== Hordeum vulgare A0A287K336, Uncharacterized protein ==

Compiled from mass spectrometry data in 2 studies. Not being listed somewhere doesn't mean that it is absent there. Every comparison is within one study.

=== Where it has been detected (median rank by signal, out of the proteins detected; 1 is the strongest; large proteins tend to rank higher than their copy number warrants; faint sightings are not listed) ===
  root — #920 of 1900 (1 study)
  shoot — #1000 of 1800 (1 study)
  root tip — #2100 of 3900 (1 study)

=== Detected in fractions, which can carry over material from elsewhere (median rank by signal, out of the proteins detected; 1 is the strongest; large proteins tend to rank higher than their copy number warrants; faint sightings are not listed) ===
  root tip, chromosome-depleted fraction — #1200 of 4200 (1 study)